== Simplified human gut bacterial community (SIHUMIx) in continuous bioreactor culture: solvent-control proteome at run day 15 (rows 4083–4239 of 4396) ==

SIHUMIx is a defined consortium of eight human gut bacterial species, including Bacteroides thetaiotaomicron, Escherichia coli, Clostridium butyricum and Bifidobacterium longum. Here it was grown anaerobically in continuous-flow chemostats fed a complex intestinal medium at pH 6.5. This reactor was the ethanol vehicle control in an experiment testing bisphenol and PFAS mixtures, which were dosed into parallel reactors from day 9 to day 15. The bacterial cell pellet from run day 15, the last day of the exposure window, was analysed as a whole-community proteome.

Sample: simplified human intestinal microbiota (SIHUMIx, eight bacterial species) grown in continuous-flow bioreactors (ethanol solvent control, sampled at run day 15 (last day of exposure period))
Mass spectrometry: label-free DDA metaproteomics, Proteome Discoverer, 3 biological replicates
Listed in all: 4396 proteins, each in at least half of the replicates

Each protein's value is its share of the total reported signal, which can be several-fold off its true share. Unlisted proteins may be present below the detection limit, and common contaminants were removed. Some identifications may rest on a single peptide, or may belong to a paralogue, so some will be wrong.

4083. ANACAC_00153 – Pyridine nucleotide-disulfide oxidoreductase OS from Anaerostipes caccae; 1 ppm, found in 2 of 3
4084. BT_1773 – SusD homolog OS from Bacteroides thetaiotaomicron; 1 ppm
4085. BT_4057 – Two-component system sensor histidine kinase OS from Bacteroides thetaiotaomicron; 1 ppm
4086. BT_2174 – ABC transporter ATP-binding protein OS from Bacteroides thetaiotaomicron; 1 ppm
4087. BT_3512 – Glutaminase A OS from Bacteroides thetaiotaomicron; 1 ppm
4088. A0A6P1YW73 – Ribosomal protein S12 methylthiotransferase RimO OS; 1 ppm
4089. ruvC – Crossover junction endodeoxyribonuclease RuvC OS from Bacteroides thetaiotaomicron; 1 ppm
4090. BT_0640 – Fe-S oxidoreductases family 2 OS from Bacteroides thetaiotaomicron; 1 ppm
4091. A0A6P1YTG0 – Signal recognition particle protein OS; 1 ppm
4092. BT_1777 – Glycoside hydrolase family 95 OS from Bacteroides thetaiotaomicron; 1 ppm, found in 2 of 3
4093. BT_4054 – Putative transcriptional regulator OS from Bacteroides thetaiotaomicron; 1 ppm, found in 2 of 3
4094. BT_3822 – Transmembrane protein from Bacteroides thetaiotaomicron; 1 ppm
4095. yajC – Preprotein translocase, YajC subunit OS from Anaerostipes caccae; 1 ppm, found in 2 of 3
4096. gltD – Glutamate synthase, NADPH, small subunit OS from Clostridium butyricum; 0.99 ppm
4097. BT_1176 – Glycoside transferase family 2 OS from Bacteroides thetaiotaomicron; 0.99 ppm
4098. CLP_1719 – LUD_dom domain-containing protein OS from Clostridium butyricum; 0.99 ppm
4099. BT_0637 – DNA recombination protein rmuC-like protein OS from Bacteroides thetaiotaomicron; 0.99 ppm
4100. BT_3902 – Putative transport-related membrane protein OS from Bacteroides thetaiotaomicron; 0.98 ppm, found in 2 of 3
4101. CLORAM_00743 – MBL fold metallo-hydrolase OS from Thomasclavelia ramosa; 0.98 ppm
4102. kbl – 2-amino-3-ketobutyrate coenzyme A ligase from Escherichia coli; 0.97 ppm, found in 2 of 3
4103. A0A6P1ZAB7 – 7,8-dihydroneopterin aldolase OS; 0.97 ppm
4104. BT_1767 – WYL domain-containing protein OS from Bacteroides thetaiotaomicron; 0.96 ppm
4105. A0A6P1Z3S1 – Lipase OS; 0.96 ppm, found in 2 of 3
4106. BT_3978 – Cardiolipin synthase OS from Bacteroides thetaiotaomicron; 0.96 ppm, found in 2 of 3
4107. A0A6P1Z2Z9 – Cell wall hydrolase OS; 0.96 ppm
4108. ANACAC_03797 – LYZ2 domain-containing protein OS from Anaerostipes caccae; 0.96 ppm
4109. ppx – Exopolyphosphatase from Escherichia coli; 0.96 ppm
4110. rpsF – 30S ribosomal protein S6 OS from Anaerostipes caccae; 0.96 ppm
4111. upp – Uracil phosphoribosyltransferase OS from Anaerostipes caccae; 0.96 ppm, found in 2 of 3
4112. obgE – GTPase ObgE/CgtA from Escherichia coli; 0.95 ppm
4113. A0A6P1YWQ0 – Sugar ABC transporter substrate-binding protein OS; 0.95 ppm, found in 2 of 3
4114. CLP_1713 – Kinase, pfkB family OS from Clostridium butyricum; 0.95 ppm, found in 2 of 3
4115. fucO – Possible lactaldehyde reductase OS from Bifidobacterium longum; 0.95 ppm, found in 2 of 3
4116. CLORAM_00277 – ABC transporter, ATP-binding protein OS from Thomasclavelia ramosa; 0.95 ppm
4117. prfA – Peptide chain release factor 1 OS from Clostridium butyricum; 0.94 ppm
4118. manZ – PTS system mannose-specific EIID component from Escherichia coli; 0.94 ppm
4119. BT_3383 – Homeodomain-like protein OS from Bacteroides thetaiotaomicron; 0.93 ppm
4120. A0A6P1YWC9 – dTTP/UTP pyrophosphatase OS; 0.92 ppm, found in 2 of 3
4121. A0A6P1Z251 – M20 family metallopeptidase OS; 0.92 ppm
4122. pgm – Phosphoglucomutase from Escherichia coli; 0.91 ppm
4123. pdxH – Pyridoxine/pyridoxamine 5'-phosphate oxidase from Bacteroides thetaiotaomicron; 0.91 ppm, found in 2 of 3
4124. BT_3040 – Putative DNA-binding protein OS from Bacteroides thetaiotaomicron; 0.91 ppm, found in 2 of 3
4125. tadA – tRNA-specific adenosine deaminase OS from Bacteroides thetaiotaomicron; 0.9 ppm
4126. BT_4343 – Putative DNA helicase OS from Bacteroides thetaiotaomicron; 0.9 ppm
4127. leuS – Leucine--tRNA ligase OS from Anaerostipes caccae; 0.9 ppm, found in 2 of 3
4128. A0A6P1Z6N7 – Histidine kinase OS; 0.89 ppm
4129. A0A6P1YX16 – Uncharacterized protein OS; 0.89 ppm
4130. BT_2136 – Putative purple acid phosphatase OS from Bacteroides thetaiotaomicron; 0.87 ppm
4131. pyrE – Orotate phosphoribosyltransferase OS from Thomasclavelia ramosa; 0.87 ppm
4132. BT_2663 – Tetratricopeptide repeat family protein OS from Bacteroides thetaiotaomicron; 0.87 ppm
4133. pflB – Formate acetyltransferase OS from Lactiplantibacillus plantarum; 0.86 ppm, found in 2 of 3
4134. A0A6P1Z1E2 – Uncharacterized protein OS; 0.84 ppm, found in 2 of 3
4135. A0A6P1YYG0 – HD domain-containing protein OS; 0.84 ppm, found in 2 of 3
4136. cyoA – Cytochrome bo(3) ubiquinol oxidase subunit 2 from Escherichia coli; 0.84 ppm, found in 2 of 3
4137. BT_1835 – Biotin synthase OS from Bacteroides thetaiotaomicron; 0.84 ppm
4138. bioD2 – ATP-dependent dethiobiotin synthetase BioD 2 from Escherichia coli; 0.83 ppm
4139. BT_4157 – Alpha-galactosidase OS from Bacteroides thetaiotaomicron; 0.83 ppm, found in 2 of 3
4140. BT_0380 – Nucleotide sugar epimerase OS from Bacteroides thetaiotaomicron; 0.83 ppm, found in 2 of 3
4141. A0A6P1Z0N3 – Homoserine dehydrogenase OS; 0.82 ppm
4142. pyrH – Uridylate kinase OS from Anaerostipes caccae; 0.82 ppm
4143. fabF – 3-oxoacyl-[acyl-carrier-protein] synthase 2 OS from Clostridium butyricum; 0.82 ppm, found in 2 of 3
4144. A0A6P1Z167 – Peptidase M20 domain-containing protein 2 OS; 0.81 ppm
4145. BT_3161 – SGNH/GDSL hydrolase family protein from Bacteroides thetaiotaomicron; 0.81 ppm
4146. A0A6P1Z1H0 – Dihydrodipicolinate synthase family protein OS; 0.78 ppm
4147. ANACAC_02149 – PTS system Galactitol-specific IIC component OS from Anaerostipes caccae; 0.78 ppm
4148. asnB – Asparagine synthase (Glutamine-hydrolyzing) OS from Thomasclavelia ramosa; 0.78 ppm
4149. BT_3187 – Penicillin-binding protein, D-alanyl-D-alanine carboxypeptidase OS from Bacteroides thetaiotaomicron; 0.78 ppm
4150. panB – 3-methyl-2-oxobutanoate hydroxymethyltransferase from Escherichia coli; 0.77 ppm
4151. ntpK – V-type sodium ATPase, K subunit OS from Clostridium butyricum; 0.77 ppm
4152. selD – Selenide, water dikinase from Escherichia coli; 0.77 ppm, found in 2 of 3
4153. yeeZ – Protein YeeZ from Escherichia coli; 0.76 ppm
4154. rplR – Large ribosomal subunit protein uL18 from Escherichia coli; 0.76 ppm, found in 2 of 3
4155. BT_1776 – Beta-galactosidase OS from Bacteroides thetaiotaomicron; 0.76 ppm, found in 2 of 3
4156. ANACAC_03609 – Transcriptional regulator, AraC family OS from Anaerostipes caccae; 0.76 ppm, found in 2 of 3
4157. CLORAM_02662 – FprA family A-type flavoprotein OS from Thomasclavelia ramosa; 0.76 ppm
4158. BT_2494 – ABC transporter, ATP-binding protein OS from Bacteroides thetaiotaomicron; 0.76 ppm
4159. atpD – ATP synthase subunit beta from Bifidobacterium longum; 0.75 ppm, found in 2 of 3
4160. rpsR – 30S ribosomal protein S18 OS from Clostridium butyricum; 0.75 ppm, found in 2 of 3
4161. BT_p548223 – Winged helix-turn-helix domain-containing protein from Bacteroides thetaiotaomicron; 0.75 ppm, found in 2 of 3
4162. BT_3011 – Putative anti-sigma factor OS from Bacteroides thetaiotaomicron; 0.75 ppm
4163. usg – USG-1 protein from Escherichia coli; 0.74 ppm
4164. BT_0566 – Alanyl-tRNA synthetase OS from Bacteroides thetaiotaomicron; 0.74 ppm, found in 2 of 3
4165. ANACAC_01952 – GroES-like protein OS from Anaerostipes caccae; 0.73 ppm
4166. valS – Valine--tRNA ligase OS from Clostridium butyricum; 0.73 ppm
4167. selB – Selenocysteine-specific elongation factor from Escherichia coli; 0.73 ppm, found in 2 of 3
4168. pheS – Phenylalanine--tRNA ligase alpha subunit OS from Clostridium butyricum; 0.72 ppm, found in 2 of 3
4169. ilvA – L-threonine dehydratase catabolic TdcB OS from Anaerostipes caccae; 0.72 ppm
4170. khpB – R3H domain protein OS from Anaerostipes caccae; 0.72 ppm, found in 2 of 3
4171. CLP_2377 – Metallo-beta-lactamase family protein OS from Clostridium butyricum; 0.7 ppm
4172. CLORAM_01076 – LPXTG-motif cell wall anchor domain protein from Thomasclavelia ramosa; 0.7 ppm
4173. galK – Galactokinase OS from Clostridium butyricum; 0.69 ppm, found in 2 of 3
4174. BT_1848 – DNA helicase OS from Bacteroides thetaiotaomicron; 0.69 ppm, found in 2 of 3
4175. purB – Adenylosuccinate lyase OS from Clostridium butyricum; 0.69 ppm
4176. BT_2776 – DUF697 domain-containing protein from Bacteroides thetaiotaomicron; 0.69 ppm
4177. glmS – Glutamine--fructose-6-phosphate aminotransferase [isomerizing] OS from Anaerostipes caccae; 0.69 ppm, found in 2 of 3
4178. BT_3368 – Glycoside transferase family 4 OS from Bacteroides thetaiotaomicron; 0.68 ppm
4179. leuA – 2-isopropylmalate synthase OS from Thomasclavelia ramosa; 0.67 ppm
4180. rpsQ – 30S ribosomal protein S17 OS from Clostridium butyricum; 0.67 ppm, found in 2 of 3
4181. A0A6P1Z0H8 – Class I SAM-dependent methyltransferase OS; 0.66 ppm
4182. uvrB – UvrABC system protein B OS from Anaerostipes caccae; 0.66 ppm, found in 2 of 3
4183. A0A6P1Z9F9 – Flavodoxin OS; 0.66 ppm, found in 2 of 3
4184. CLP_3180 – Conserved domain protein OS from Clostridium butyricum; 0.66 ppm, found in 2 of 3
4185. CLORAM_01926 – Phosphoribosylformylglycinamidine synthase OS from Thomasclavelia ramosa; 0.65 ppm
4186. A0A6P1Z875 – VOC family protein OS; 0.65 ppm, found in 2 of 3
4187. rpoB – DNA-directed RNA polymerase subunit beta OS from Thomasclavelia ramosa; 0.65 ppm, found in 2 of 3
4188. dnaN – Beta sliding clamp OS from Anaerostipes caccae; 0.65 ppm, found in 2 of 3
4189. A0A6P1Z1T5 – ABC transporter ATP-binding protein OS; 0.65 ppm, found in 2 of 3
4190. potA – Spermidine/putrescine import ATP-binding protein PotA OS from Clostridium butyricum; 0.64 ppm, found in 2 of 3
4191. BT_2897 – Two-component system sensor histidine kinase/response regulator, hybrid (One-component system) OS from Bacteroides thetaiotaomicron; 0.64 ppm
4192. BT_2987 – Uncharacterized protein from Bacteroides thetaiotaomicron; 0.64 ppm
4193. BT_0772 – Putative lipoprotein OS from Bacteroides thetaiotaomicron; 0.63 ppm
4194. A0A6P1Z746 – ABC transporter ATP-binding protein OS; 0.63 ppm, found in 2 of 3
4195. BT_0077 – ORF6N domain-containing protein OS from Bacteroides thetaiotaomicron; 0.62 ppm
4196. BT_2410 – Putative acetyltransferase OS from Bacteroides thetaiotaomicron; 0.61 ppm, found in 2 of 3
4197. A0A6P1Z5K7 – Stage 0 sporulation protein A homolog OS; 0.61 ppm
4198. BT_0223 – Two-component system response regulator OS from Bacteroides thetaiotaomicron; 0.6 ppm, found in 2 of 3
4199. A0A6P1Z4J4 – YegS/Rv2252/BmrU family lipid kinase OS; 0.6 ppm
4200. A0A6P1YXG3 – ABC transporter substrate-binding protein OS; 0.6 ppm
4201. CLP_3908 – PTS system enzyme IIC component OS from Clostridium butyricum; 0.6 ppm
4202. gyrB – DNA gyrase subunit B from Escherichia coli; 0.59 ppm, found in 2 of 3
4203. CLORAM_03180 – Oleate hydratase OS from Thomasclavelia ramosa; 0.59 ppm
4204. mlaD – Intermembrane phospholipid transport system binding protein MlaD from Escherichia coli; 0.59 ppm
4205. CLP_2820 – Transcriptional regulator, AsnC family OS from Clostridium butyricum; 0.59 ppm
4206. hldE – Bifunctional protein HldE from Escherichia coli; 0.59 ppm, found in 2 of 3
4207. BT_1003 – Six-hairpin glycosidase OS from Bacteroides thetaiotaomicron; 0.58 ppm, found in 2 of 3
4208. BT_3190 – Putative RNA polymerase ECF-type sigma factor OS from Bacteroides thetaiotaomicron; 0.58 ppm
4209. BT_1306 – Putative ABC transporter ATP-binding protein OS from Bacteroides thetaiotaomicron; 0.58 ppm
4210. BT_0447 – S-layer related protein, sialic acid-specific 9-O-acetylesterase OS from Bacteroides thetaiotaomicron; 0.57 ppm, found in 2 of 3
4211. A0A6P1Z026 – Type II restriction endonuclease OS; 0.57 ppm
4212. BT_4502 – SGNH_hydro domain-containing protein OS from Bacteroides thetaiotaomicron; 0.57 ppm
4213. CLP_0753 – Phosphoenolpyruvate--glycerone phosphotransferase OS from Clostridium butyricum; 0.57 ppm
4214. BT_3954 – Plant Basic Secretory Protein from Bacteroides thetaiotaomicron; 0.57 ppm
4215. A0A6P1Z2B4 – ABC-ATPase domain-containing protein OS; 0.57 ppm, found in 2 of 3
4216. A0A6P1YYS1 – GNAT family N-acetyltransferase OS; 0.56 ppm, found in 2 of 3
4217. A0A6P1Z659 – Alpha-N-arabinofuranosidase OS; 0.56 ppm
4218. BT_3000 – T5orf172 domain-containing protein OS from Bacteroides thetaiotaomicron; 0.56 ppm, found in 2 of 3
4219. BT_2901 – Putative glycoside hydrolase OS from Bacteroides thetaiotaomicron; 0.54 ppm, found in 2 of 3
4220. BT_3373 – Spermidine n1-acetyltransferase OS from Bacteroides thetaiotaomicron; 0.53 ppm
4221. pdxB – 2-oxoglutarate reductase OS from Anaerostipes caccae; 0.52 ppm
4222. nusG – Transcription termination/antitermination protein NusG OS from Clostridium butyricum; 0.52 ppm, found in 2 of 3
4223. A0A6P1Z4F6 – Gfo/Idh/MocA family oxidoreductase OS; 0.52 ppm, found in 2 of 3
4224. BT_1256 – DUF2089 domain-containing protein from Bacteroides thetaiotaomicron; 0.52 ppm
4225. BT_0952 – Uncharacterized protein from Bacteroides thetaiotaomicron; 0.52 ppm
4226. BT_0366 – Two-component system sensor histidine kinase/response regulator, hybrid (One component system) OS from Bacteroides thetaiotaomicron; 0.51 ppm, found in 2 of 3
4227. A0A6P1YXG4 – MBL fold metallo-hydrolase OS; 0.5 ppm, found in 2 of 3
4228. metE – 5-methyltetrahydropteroyltriglutamate--homocysteine methyltransferase from Escherichia coli; 0.5 ppm
4229. cnoX – Chaperedoxin from Escherichia coli; 0.5 ppm
4230. BT_4449 – Putative dehydrogenase OS from Bacteroides thetaiotaomicron; 0.5 ppm
4231. ANACAC_01716 – Alkaline shock protein 23 from Anaerostipes caccae; 0.5 ppm
4232. A0A6P1ZC55 – Nucleotidyltransferase OS; 0.5 ppm, found in 2 of 3
4233. ANACAC_02862 – FCD domain protein OS from Anaerostipes caccae; 0.5 ppm, found in 2 of 3
4234. A0A6P1Z8H4 – Peptide chain release factor 3 OS; 0.49 ppm
4235. ANACAC_01080 – Oxidoreductase, aldo/keto reductase family protein OS from Anaerostipes caccae; 0.49 ppm
4236. BT_3405 – Colicin V production protein OS from Bacteroides thetaiotaomicron; 0.48 ppm
4237. A0A6P1Z1H5 – Arylamine N-acetyltransferase OS; 0.48 ppm, found in 2 of 3
4238. CLP_1580 – Uncharacterized protein from Clostridium butyricum; 0.47 ppm, found in 2 of 3
4239. trpS – Tryptophan--tRNA ligase OS from Clostridium butyricum; 0.47 ppm, found in 2 of 3